== Kif21a Kinesin-like protein KIF21A, Mus musculus ==

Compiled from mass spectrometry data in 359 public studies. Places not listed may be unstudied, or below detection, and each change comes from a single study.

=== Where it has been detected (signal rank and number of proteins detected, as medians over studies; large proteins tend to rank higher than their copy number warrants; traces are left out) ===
- prefrontal cortex — no. 450 of 5600 (4 studies, 250 to 740)
- thalamus — no. 440 of 5200 (2 studies, 210 to 660)
- midbrain — no. 440 of 5100 (1 study)
- dorsal root ganglion — no. 580 of 7900 (3 studies, 220 to 680)
- medial prefrontal cortex — no. 360 of 2400 (1 study)
- embryo head — no. 660 of 7400 (1 study)
- ventral tegmental area — no. 480 of 3200 (1 study)
- forebrain — no. 650 of 4700 (2 studies, 510 to 790)
- striatum — no. 650 of 4700 (11 studies, middle half 510 to 800)
- hypothalamus — no. 610 of 3900 (9 studies, middle half 580 to 1100)
- left atrium — no. 740 of 5500 (1 study)
- cerebral cortex — no. 700 of 4500 (15 studies, middle half 440 to 1300)
- corpus callosum — no. 760 of 5100 (2 studies, 700 to 810)
- frontal cortex — no. 820 of 5400 (2 studies, 610 to 1000)
- right atrium — no. 830 of 5500 (1 study)
- cortical neurons (Mus musculus with West Nile virus) — no. 790 of 4800 (1 study)
- brain — no. 790 of 4400 (44 studies, middle half 440 to 1100)
- spinal cord — no. 680 of 3300 (6 studies, 460 to 1400)
- sciatic nerve — no. 880 of 5500 (6 studies, 470 to 1200)
- hippocampus — no. 790 of 4100 (42 studies, middle half 570 to 1200)
- embryonic cerebral cortex — no. 1200 of 6200 (2 studies, 960 to 1400)
- motor cortex — no. 690 of 2100 (1 study)
- MH22a cells — no. 1200 of 6300 (1 study)
- peripheral nerve — no. 830 of 2900 (1 study)
- neural stem cells — no. 1200 of 6000 (2 studies, 700 to 1700)
- brainstem — no. 1200 of 5000 (2 studies, 760 to 1600)
- neocortex — no. 1200 of 5100 (1 study)
- medial forebrain bundle — no. 670 of 1500 (1 study)
- nucleus pulposus — no. 1100 of 4300 (1 study)
- cortex — no. 1000 of 3400 (4 studies, 330 to 2500)
- Purkinje cells — no. 920 of 2600 (1 study)
- primary neurons — no. 1700 of 9200 (1 study)
- circle of Willis — no. 1200 of 4000 (1 study)
- nucleus accumbens — no. 760 of 1700 (4 studies, 760 to 1000)
- retina — no. 1200 of 4400 (13 studies, middle half 740 to 1400)
- ventral mesencephalon — no. 720 of 1500 (1 study)
- neural retina — no. 1500 of 6200 (2 studies, 980 to 2000)
- pancreas — no. 1600 of 7000 (3 studies, 220 to 1700)
- caudate putamen — no. 760 of 1500 (1 study)
- pancreatic islets — no. 1600 of 5900 (5 studies, 1200 to 2400)
- dentate gyrus — no. 1300 of 3800 (2 studies, 970 to 1600)
- neuroblastoma tumor — no. 1900 of 8200 (2 studies, 1500 to 2300)
- B16 cells — no. 1600 of 5600 (1 study)
- cortical neurons — no. 1600 of 5200 (8 studies, middle half 850 to 2000)
- alveolar type 2 cells — no. 1400 of 3700 (1 study)
- NIH-3T3 cells — no. 1800 of 6800 (3 studies, 1300 to 3600)
- cerebellum — no. 1400 of 3600 (11 studies, middle half 1000 to 1800)
- Paneth cells (Mus musculus with Salmonella enterica) — no. 1600 of 4600 (1 study)
- submandibular gland — no. 1500 of 3900 (1 study)
- hippocampal CA pyramidal cell layer — no. 1500 of 3800 (1 study)
- forebrain excitatory neurons — no. 1600 of 4700 (1 study)
- Hepa 1-6 cells — no. 2200 of 7800 (1 study)
- Paneth cells — no. 1700 of 4600 (1 study)
- hepatocytes — no. 2200 of 7700 (2 studies, 1600 to 2900)
- MIN6 cells — no. 1900 of 5600 (2 studies, 1600 to 2200)
- hippocampal neurons — no. 2300 of 7300 (2 studies)
- colon epithelial cells — no. 2300 of 7300 (2 studies, 2100 to 2500)
- sublingual gland — no. 1700 of 3900 (1 study)
- dentate gyrus granule cell layer — no. 1700 of 3700 (1 study)
- testis — no. 2300 of 7200 (5 studies, 570 to 4800)
- mixed forebrain culture — no. 1600 of 3300 (1 study)
- cortico-hippocampal neurons — no. 1700 of 3800 (1 study)
- colon epithelium (Mus musculus with Citrobacter rodentium) — no. 2200 of 6300 (1 study)
- forearm bone — no. 2300 of 6400 (1 study)
- lens fiber cells — no. 1400 of 2300 (1 study)
- quadriceps muscle — no. 1700 of 3100 (1 study)
- cultured hippocampal neurons — no. 2100 of 4400 (1 study)
- cancer-associated fibroblasts — no. 2400 of 5500 (1 study)
- kidney — no. 2400 of 5800 (18 studies, middle half 2100 to 2700)
- liver — no. 2400 of 5700 (53 studies, middle half 1600 to 3300)
- paw skin — no. 2700 of 6900 (2 studies, 2600 to 2800)
- pelvis — no. 2600 of 6100 (1 study)
- femur — no. 2600 of 6200 (1 study)
- kidney tubules — no. 2600 of 6100 (2 studies, 2000 to 3200)
- intestinal crypts — no. 2200 of 4100 (1 study)
- colon — no. 3400 of 9400 (2 studies, 2800 to 4000)
- soleus muscle — no. 2500 of 4900 (2 studies, 1800 to 3100)
- head — no. 2700 of 5800 (1 study)
- glomerulus — no. 2600 of 5100 (2 studies, 1900 to 3200)
- embryo — no. 2700 of 5700 (1 study)
- lung fibroblasts — no. 3100 of 7100 (1 study)
- spleen — no. 3500 of 8800 (2 studies, 1900 to 5000)
- gastric epithelial cells — no. 2600 of 4400 (1 study)
- large intestine — no. 3400 of 7300 (1 study)
- hippocampal graft (Homo sapiens with Mus musculus) — no. 3500 of 7600 (1 study)
- B16-F10 cells — no. 3500 of 7400 (1 study)
- inhibitory forebrain neurons — no. 2500 of 3800 (1 study)
- stomach — no. 3600 of 7700 (3 studies, 2900 to 4500)
- lung adenocarcinoma cells — no. 3100 of 5500 (1 study)
- brown adipose tissue — no. 3300 of 6000 (4 studies, 2200 to 5300)
- heart left ventricle — no. 2900 of 4700 (2 studies, 2700 to 3100)
- small intestine — no. 3200 of 5200 (1 study)
- distal colon — no. 3500 of 6000 (1 study)
- epididymal white adipose tissue — no. 3200 of 4800 (1 study)
- intestine — no. 4000 of 7600 (3 studies, 2600 to 4900)
- hepatoma cells — no. 4400 of 8600 (1 study)
- jejunum — no. 4200 of 7600 (2 studies, 3300 to 5100)
- proximal colon — no. 3900 of 5900 (1 study)
- AML12 cells — no. 3800 of 5800 (2 studies, 2500 to 5200)
- astrocytes — no. 4200 of 6800 (2 studies, 3600 to 4900)
- thoracic aorta — no. 4600 of 7900 (1 study)
- lung — no. 4200 of 6600 (6 studies, 1700 to 4900)
- C2C12 cells — no. 4400 of 7200 (1 study)
- subcutaneous adipose tissue — no. 4900 of 8700 (1 study)
- embryonic fibroblasts — no. 4400 of 6900 (7 studies, 1400 to 5800)
- ileum — no. 4100 of 6100 (1 study)
- intestinal epithelial cells — no. 4500 of 7300 (1 study)
- CD8+ T cells — no. 4700 of 7700 (2 studies, 4400 to 5000)
- diaphragm — no. 4300 of 6100 (1 study)
- microglia — no. 4700 of 7300 (2 studies, 3200 to 6300)
- brain endothelial cells — no. 4700 of 7200 (1 study)
- visceral adipose tissue — no. 5400 of 8700 (1 study)
- ovary — no. 5500 of 7900 (1 study)

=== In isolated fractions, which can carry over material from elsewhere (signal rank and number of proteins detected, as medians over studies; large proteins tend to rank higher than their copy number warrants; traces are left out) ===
- cerebral cortex, synaptoneurosomes — no. 270 of 8600 (1 study)
- spinal cord, insoluble fraction — no. 410 of 3800 (1 study)
- brain and spinal cord, myelin — no. 510 of 4400 (1 study)
- brain, membranes — no. 540 of 4300 (2 studies, 520 to 550)
- hippocampus, FACS-sorted mossy fiber synaptosomes — no. 410 of 2400 (1 study)
- brain, synaptic vesicles — no. 580 of 3100 (1 study)
- brain, synaptosomes — no. 440 of 1800 (1 study)
- liver, post-nuclear supernatant — no. 650 of 3800 (1 study)
- striatum, synaptosomes — no. 980 of 7800 (1 study)
- brain, synaptoneurosomes — no. 750 of 4300 (1 study)
- synaptosomes — no. 630 of 3000 (1 study)
- hippocampus, autophagic vesicles — no. 500 of 1800 (1 study)
- striatum synaptosomes, synaptosomes — no. 600 of 2500 (1 study)
- small intestinal epithelial cells, cytosol — no. 870 of 4900 (1 study)
- hippocampus, synaptosomes — no. 870 of 4900 (4 studies, 390 to 2100)
- mesothelial cells, cytosol — no. 810 of 4200 (1 study)
- brain, mitochondria — no. 780 of 3100 (1 study)
- hippocampus, cytosol — no. 1300 of 7800 (1 study)
- frontal cortex, synaptosomes — no. 790 of 2800 (1 study)
- cerebral cortex, cytosol — no. 1400 of 8200 (1 study)
- cerebral cortex, synaptosomes — no. 1300 of 6400 (2 studies, 760 to 1800)
- inferior colliculus, synaptosome-enriched P2 fraction — no. 1300 of 4700 (1 study)
- cortical neuron neurites, neurites — no. 1300 of 4500 (1 study)
- heart left ventricle, soluble fraction — no. 1600 of 5500 (1 study)
- liver, cytoplasm — no. 2000 of 6600 (1 study)

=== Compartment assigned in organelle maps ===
- actin-binding proteins — cortical neurons

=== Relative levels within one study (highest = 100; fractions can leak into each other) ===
- brain 100, kidney 32, liver 26
- brain 100, kidney 37, liver 35
- brain 100, small intestine 34, stomach 20, kidney 18, down to bone marrow 5
- dorsal root ganglion 100, sciatic nerve 80, dorsal spinal cord 57, paw skin 13
- fractions of neural stem cells: cytosol 100, whole 56, nucleus 17

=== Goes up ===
- single pre-implantation mouse embryos; FOXO inhibitor vs none, both with L-carnitine under mTOR inhibitor for 5 days: 3.2× (n=5)
- brain of C57BL/6J mice; 4 weeks vs 1 week of age: 1.9× (n=9)
- mouse embryonic stem cells (E14TG2a) differentiated towards epiblast-like cells; 72 h of epiblast-like cell induction vs untreated: 6.2× (n=4)
- mouse embryonic stem cell-derived gastruloids; 48 h vs 0 h: 1.6× (n=3)
- mouse embryonic stem cell-derived gastruloids; 72 h vs 0 h: 1.6× (n=3)
- cultured mouse keratinocytes co-cultured with dermal fibroblasts; Foxn1 overexpression vs GFP control, both in hypoxia: 1.6×
- primary hepatocytes isolated from liver of adult male C57BL/6NTac mice and 2D-cultured vs liver of adult male C57BL/6NTac mice; 24 h 2D culture of primary hepatocytes vs whole liver: 1.6× (n=8)
- sorted male germ cells from mouse testis; early diplotene vs late pachytene spermatocytes: 3.7× (n=3)

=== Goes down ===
- primary B cells from mouse lymph nodes; MYCi361 vs untreated, both activated: 3.7× (n=3)
- interscapular brown adipose tissue of mice; high-fat diet vs normal chow diet: 1.5× (n=4)
- activated OT-1 CD8 T cells expanded in culture from mouse lymph nodes, fixed and sorted by cell cycle phase; G2 and M phase vs late G1 phase: 1.6× (n=3)
- EpCAM+ colonic epithelial cells sorted from distal colon of C57BL/6 mice; wild-type C. rodentium-attached cells (6 dpi) vs uninfected: 1.5× (n=3)
- EpCAM+ colonic epithelial cells sorted from distal colon of C57BL/6 mice; CRM12 C. rodentium-attached cells (6 dpi) vs uninfected: 1.4× (n=3)
- mouse embryonic fibroblasts and early iPSC colonies during reprogramming with Yamanaka factors; day 3 vs day 0 of reprogramming, CYLD-deficient: 6× (n=3)
- intestinal epithelial cells isolated from the colon of mice; wild-type Citrobacter rodentium infection vs uninfected: 1.3× (n=2)
- whole lung of C57BL/6 mice; old (24 months) vs young (3 months): quantified only in young (n=4)
- lung of adult C57BL/6J mice; bleomycin (21 days) vs PBS, in wild type: 1.3× (n=3)
- pancreas of mice; cerulein-induced acute pancreatitis vs sham: 1.7× (n=6)
- right ventricle of mice; Pkp2 conditional knockout vs control: 1.5× (n=5)
- back skin of adult mice; imiquimod with vehicle gel vs vehicle gel only: 1.8× (n=6)
- sorted male germ cells from mouse testis; zygotene vs leptotene spermatocytes: quantified only in Leptotene (n=3)

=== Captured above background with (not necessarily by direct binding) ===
- immunoprecipitates from brain hemispheres of newborn (P0) mice; anti-MYT1L pull-down vs IgG control, in wild-type mice: 6.7× (n=3)
- immunoprecipitates from brain hemispheres of newborn (P0) mice; anti-MYT1L pull-down vs IgG control, in homozygous Myt1l mutant mice: 12× (n=3)
- pull-downs with biotinylated peptides from sciatic nerve axoplasm of mice; R3 peptide pull-down vs A3 control peptide pull-down: 11× (n=3)
- pull-downs with biotinylated peptides from sciatic nerve axoplasm of mice; R4 peptide pull-down vs N4 control peptide pull-down: 3.8× (n=3)
- sciatic nerve axoplasm of mice, pulled down with biotinylated RNA; B2 SINE 5' fragment RNA pull-down vs biotin-only pull-down: 3.7× (n=3)
- sciatic nerve axoplasm of mice, pulled down with biotinylated RNA; B2 SINE 3' fragment RNA pull-down vs biotin-only pull-down: 2.5× (n=3)
- streptavidin pull-downs from ventral midbrain of adult mice with APEX2 expressed in dopaminergic neurons; APEX2 labeling vs APEX2-negative control: quantified only in VM APEX2 (n=4)

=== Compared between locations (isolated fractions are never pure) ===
- Mus musculus; isolated brain endothelial cells vs full brain tissue: 39× lower (n=4)
- Mus musculus synaptic membranes; cerebellum vs hippocampus, males: 1.5× higher (n=4)
- Mus musculus; dorsal spinal cord vs dorsal root ganglia: 1.7× lower (n=6)
- FACS-sorted cells from mouse embryonic stem cell-derived gastruloids; RFP-positive vs reporter-negative cells: quantified only in RFP-positive (n=3)
- Mus musculus; kidney vs brain: 3.2× lower (n=2)
- Mus musculus; kidney vs brain: 2.8× lower (n=2)
- Mus musculus; liver vs brain: 3.9× lower (n=2)
- Mus musculus; liver vs brain: 2.9× lower (n=2)
- Mus musculus nuclear extract; lung vs liver, ZT7: 3× lower (n=3)
- Mus musculus nuclear extract; lung vs liver, ZT10: 3.2× lower (n=3)
- mouse neural stem cells; nucleus vs whole cell input: 3.3× lower (n=4)
- mouse neural stem cells; nucleus vs cytosol: 5.7× lower (n=4)

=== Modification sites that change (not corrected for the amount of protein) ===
- S1121+S1122+S1130 phosphorylation (Q9QXL2): cortex of 4-6 week-old mice; TrkC D240A;D242A knock-in vs wild type: 1.4× lower (n=4)
- S1241 phosphorylation (Q9QXL2): mouse 3T3-L1 adipocytes differentiated in culture; dexamethasone vs untreated, both unstimulated: 2.9× lower (n=4)
- S1241 phosphorylation (Q9QXL2): mouse 3T3-L1 adipocytes differentiated in culture; TNF vs untreated, both unstimulated: 2.6× lower (n=4)
- S1241 phosphorylation (E9Q0J5): cultured hippocampal neurons from mouse embryos (DIV21); high KCl (56 mM, 5 min) vs low KCl (5.6 mM, 5 min): 1.9× lower (n=4)
- S1241 phosphorylation (Q9QXL2): mouse NMuMG mammary epithelial cells stably expressing the indicated construct; Fgfr2 lacking exon 18 overexpression vs GFP: quantified only in GFP control (n=4)
- S1671 phosphorylation (Q9QXL2): liver of adult male fasted mice with inducible hepatocyte-specific Lkb1 deletion or Cre-negative Lkb1 flox littermate controls; hepatocyte Lkb1 knockout vs wild type, fasted: 3× higher (n=4)
- S521 phosphorylation (E9Q0J5): hippocampus of adult male C57BL/6N mice; pilocarpine-induced status epilepticus vs mock treatment, both 4 h after, diazepam given to both: 1.4× higher (n=4)
- S524 phosphorylation (E9Q0J5): hippocampus of adult male C57BL/6N mice; pilocarpine-induced status epilepticus vs mock treatment, both 4 h after, diazepam given to both: 1.4× higher (n=4)
- S843 phosphorylation (Q9QXL2): ULK1/ULK2 double knockout mouse embryonic fibroblasts; HBSS starvation (1 h) vs fed DMEM, in ULK1-re-expressing cells: 1.9× lower (n=5)
- S855 phosphorylation (Q9QXL2): 3T3-L1 adipocytes differentiated in culture from fibroblasts; BCNU and auranofin (2 h) vs untreated, both stimulated with insulin: 2.7× higher (n=4)
- S855 phosphorylation (Q9QXL2): 3T3-L1 adipocytes differentiated in culture from fibroblasts; insulin stimulation vs no insulin, both untreated: 5.2× higher (n=4)
- S855 phosphorylation (Q9QXL2): mouse 3T3-L1 adipocytes differentiated in culture; insulin (100 nM, 10 min) vs no insulin, in control cells: 7.8× higher (n=6)
- S855 phosphorylation (Q9QXL2): mouse 3T3-L1 adipocytes differentiated in culture; insulin (100 nM, 10 min) vs no insulin, in dexamethasone-treated cells: 6.8× higher (n=4)
- S855 phosphorylation (Q9QXL2): mouse 3T3-L1 adipocytes differentiated in culture; insulin (100 nM, 10 min) vs no insulin, in MPQ-treated cells: 12× higher (n=4)
- S855 phosphorylation (Q9QXL2): mouse 3T3-L1 adipocytes differentiated in culture; chronic insulin vs untreated, both insulin-stimulated: 7× lower (n=4); this study has 3 more such comparisons
- S855 phosphorylation (Q9QXL2): ULK1/ULK2 double knockout mouse embryonic fibroblasts; HBSS starvation (1 h) vs fed DMEM, in ULK1-re-expressing cells: 2.4× lower (n=5)
- S855 phosphorylation (Q9QXL2): mouse embryonic stem cells (E14TG2a) differentiated towards epiblast-like cells; 72 h of epiblast-like cell induction vs untreated: quantified only in 72 h (n=4)
- S855 phosphorylation (Q9QXL2): left ventricle tissue of adult mice; enalapril and metoprolol vs saline, in sham-operated mice: 2.7× lower (n=6)
- S855 phosphorylation (E9Q0J5): cultured hippocampal neurons from mouse embryos (DIV21); high KCl (56 mM, 5 min) vs low KCl (5.6 mM, 5 min): 1.5× higher (n=4)
- S855 phosphorylation (Q9QXL2): liver of mice; long-acting glucagon analogue vs vehicle, chow diet: 2.6× higher (n=4)
- S855 phosphorylation (Q9QXL2): mouse NIH3T3 cell clones stably expressing human Erk1; day 3 vs day 1 after plating, wild-type Erk1: 1.9× higher (n=3)
- S855 phosphorylation (Q9QXL2): mouse NIH3T3 cell clones stably expressing human Erk1; day 3 vs day 1 after plating, Erk1 R84S: 2.6× higher (n=3)
- S855 phosphorylation (Q9QXL2): mouse NIH3T3 cell clones stably expressing human Erk1; BVD-523 vs no inhibitor, Erk1 R84S, day 3: 2.3× lower (n=3)
- S855 phosphorylation (Q9QXL2): mouse NMuMG mammary epithelial cells stably expressing the indicated construct; Fgfr2 lacking exon 18 overexpression vs GFP: 2.9× higher (n=4)
- S855 phosphorylation (Q9QXL2): mouse NMuMG mammary epithelial cells stably expressing the indicated construct; Fgfr2 lacking exon 18 vs full-length Fgfr2: 2.8× higher (n=4)
- S855 phosphorylation (Q9QXL2): mouse NMuMG mammary epithelial cells stably expressing the indicated construct; Fgfr2 lacking exon 18 fused to Bicc1 vs full-length Fgfr2 fused to Bicc1: 2.7× higher (n=3)
- S855 phosphorylation (Q9QXL2): isolated pancreatic islets of mice; norepinephrine (30 min) vs untreated: 1.3× lower (n=3)
- S856 phosphorylation (E9Q0J5): cultured hippocampal neurons from mouse embryos (DIV21); high KCl (56 mM, 5 min) vs low KCl (5.6 mM, 5 min): 1.6× higher (n=4)
- S857 phosphorylation (Q9QXL2): mouse 3T3-L1 adipocytes differentiated in culture; insulin (100 nM, 10 min) vs no insulin, in control cells: 3.9× higher (n=6)
- S857 phosphorylation (Q9QXL2): mouse 3T3-L1 adipocytes differentiated in culture; insulin (100 nM, 10 min) vs no insulin, in antimycin A-treated cells: 3.7× higher (n=4)
- S857 phosphorylation (Q9QXL2): mouse 3T3-L1 adipocytes differentiated in culture; chronic insulin vs untreated, both insulin-stimulated: 6× lower (n=4)
- S857 phosphorylation (Q9QXL2): mouse 3T3-L1 adipocytes differentiated in culture; dexamethasone vs untreated, both insulin-stimulated: 2.1× lower (n=4)
- S857 phosphorylation (E9Q0J5): cultured hippocampal neurons from mouse embryos (DIV21); high KCl (56 mM, 5 min) vs low KCl (5.6 mM, 5 min): 1.5× higher (n=4)
- S857 phosphorylation (E9Q0J5): hippocampus of adult male C57BL/6N mice; pilocarpine-induced status epilepticus vs mock treatment, both 4 h after, diazepam given to both: 1.3× lower (n=4)
- T1244 phosphorylation (Q9QXL2): mouse 3T3-L1 adipocytes differentiated in culture; dexamethasone vs untreated, both unstimulated: 2.7× lower (n=4)
- T1244 phosphorylation (Q9QXL2): mouse 3T3-L1 adipocytes differentiated in culture; TNF vs untreated, both unstimulated: 2.5× lower (n=4)
- T1270+S1277 phosphorylation (Q9QXL2): cortex of 4-6 week-old mice; TrkC D240A;D242A knock-in vs wild type: 1.3× lower (n=4)